Human serum added to lapatinib-treated SK-BR-3 breast cancer cells: whole-cell proteome

Lapatinib, a dual EGFR/HER2 tyrosine kinase inhibitor, arrests the growth of HER2-amplified SK-BR-3 cells, but adding human blood serum to the culture medium blunts this effect. Here cells given 150 nM lapatinib plus 5% human donor serum for 48 h are compared with cells given lapatinib alone. The serum was from healthy donors and was added on top of the usual fetal bovine serum.

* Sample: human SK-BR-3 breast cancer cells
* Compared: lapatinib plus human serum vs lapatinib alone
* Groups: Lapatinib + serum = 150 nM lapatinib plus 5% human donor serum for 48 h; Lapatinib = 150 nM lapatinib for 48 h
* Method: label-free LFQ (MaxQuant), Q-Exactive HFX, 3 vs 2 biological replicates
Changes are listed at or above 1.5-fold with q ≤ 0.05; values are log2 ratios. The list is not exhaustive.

Of 2916 proteins compared, 20 were higher and 41 lower in “Lapatinib + serum” than in “Lapatinib”.

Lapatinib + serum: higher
* IVL, Involucrin | +1.5, q=0.01
* S100A8, Protein S100-A8 | +1.4, q=0.02
* S100A9, Protein S100-A9 | +1.2, q=0.02
* MT2A, Metallothionein-2 | +0.9, q=0.002
* PPAT, Amidophosphoribosyltransferase | +0.9, q=0.004
* NCAPD2, Condensin complex subunit 1 | +0.8, q=0.004
* TXNRD1, Thioredoxin reductase 1, cytoplasmic | +0.8, q=0.007
* UBE2C, Ubiquitin-conjugating enzyme E2 C | +0.8, q=0.007
* PLIN2, Perilipin-2 | +0.8, q=0.01
* ZYX, Zyxin | +0.8, q=0.004
* FERMT2, Fermitin family homolog 2 | +0.7, q=0.03
* IL18, Interleukin-18 | +0.7, q=0.02
* NCAPG, Condensin complex subunit 3 | +0.7, q=0.03
* SMC2, Structural maintenance of chromosomes protein 2 | +0.7, q=0.01
* SLC16A3, Monocarboxylate transporter 4 | +0.6, q=0.04
* POLR2C, DNA-directed RNA polymerase II subunit RPB3 | +0.6, q=0.04
* PTGES, Prostaglandin E synthase | +0.6, q=0.01
* JPT1, Jupiter microtubule associated homolog 1 | +0.6, q=0.008
* BAG3, BAG family molecular chaperone regulator 3 | +0.6, q=0.02
* UBE2T, Ubiquitin-conjugating enzyme E2 T | +0.6, q=0.008

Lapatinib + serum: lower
* PDCD4, Programmed cell death protein 4 | -1.1, q=0.004
* TSPO, Translocator protein | -1.1, q=0.008
* M0QYT0, RRM domain-containing protein | -1.0, q=0.03
* ALDH2, Aldehyde dehydrogenase, mitochondrial | -1.0, q=0.002
* ECH1, Delta(3,5)-Delta(2,4)-dienoyl-CoA isomerase, mitochondrial | -1.0, q=0.008
* EPHX2, Bifunctional epoxide hydrolase 2 | -0.9, q=0.02
* GSN, Gelsolin | -0.9, q=0.003
* BCAS1, Breast carcinoma-amplified sequence 1 | -0.9, q=0.004
* ALDH6A1, Methylmalonate-semialdehyde/malonate-semialdehyde dehydrogenase [acylating], mitochondrial | -0.9, q=0.004
* PAPSS1, Bifunctional 3'-phosphoadenosine 5'-phosphosulfate synthase 1 | -0.9, q=0.03
* SDR39U1, Epimerase family protein SDR39U1 | -0.9, q=0.02
* ATP6V1B1, V-type proton ATPase subunit B, kidney isoform | -0.9, q=0.008
* ACOT1/ACOT2, Acyl-coenzyme A thioesterase 1 | -0.9, q=0.004
* PPT1, Palmitoyl-protein thioesterase 1 | -0.9, q=0.007
* VTCN1, V-set domain-containing T-cell activation inhibitor 1 | -0.8, q=0.03
* BCAM, Basal cell adhesion molecule | -0.8, q=0.009
* SELENBP1, Methanethiol oxidase | -0.8, q=0.004
* STOM, Stomatin | -0.7, q=0.03
* PREX1, Phosphatidylinositol 3,4,5-trisphosphate-dependent Rac exchanger 1 protein | -0.7, q=0.01
* ALAD, Delta-aminolevulinic acid dehydratase | -0.7, q=0.02
* ARL6IP5, PRA1 family protein 3 | -0.7, q=0.03
* HEXA, Beta-hexosaminidase subunit alpha | -0.7, q=0.02
* DNASE2, Deoxyribonuclease-2-alpha | -0.7, q=0.02
* MCCC1, Methylcrotonoyl-CoA carboxylase subunit alpha, mitochondrial | -0.7, q=0.007
* ANK3, Ankyrin-3 | -0.7, q=0.01
* ALDH4A1, Delta-1-pyrroline-5-carboxylate dehydrogenase, mitochondrial | -0.7, q=0.01
* PTPMT1, Phosphatidylglycerophosphatase and protein-tyrosine phosphatase 1 | -0.7, q=0.05
* PCCB, Propionyl-CoA carboxylase beta chain, mitochondrial | -0.7, q=0.02
* PSAP, Prosaposin | -0.7, q=0.004
* PPP1R3D, Protein phosphatase 1 regulatory subunit 3D | -0.6, q=0.01
* PXMP4, Peroxisomal membrane protein 4 | -0.6, q=0.02
* MLPH, Melanophilin | -0.6, q=0.008
* ASAH1, Acid ceramidase | -0.6, q=0.008
* HIBADH, 3-hydroxyisobutyrate dehydrogenase, mitochondrial | -0.6, q=0.01
* CYRIA, CYFIP-related Rac1 interactor A | -0.6, q=0.04
* GSTK1, Glutathione S-transferase kappa 1 | -0.6, q=0.005
* CTSD, Cathepsin D | -0.6, q=0.007
* ABHD10, Palmitoyl-protein thioesterase ABHD10, mitochondrial | -0.6, q=0.01
* GSTM3, Glutathione S-transferase Mu 3 | -0.6, q=0.008
* ACSL1, Long-chain-fatty-acid--CoA ligase 1 | -0.6, q=0.007
* AZGP1, Zinc-alpha-2-glycoprotein | -0.6, q=0.01

The differences largely mirror the lapatinib response in reverse: proliferation proteins such as condensin subunits NCAPD2, NCAPG and SMC2 and the mitotic ubiquitin-conjugating enzyme UBE2C are higher with serum. Mitochondrial and lysosomal proteins that lapatinib raises, such as ALDH2, ALDH6A1, MCCC1, prosaposin and HEXA, are lower with serum. Involucrin and S100A8/S100A9 are also higher.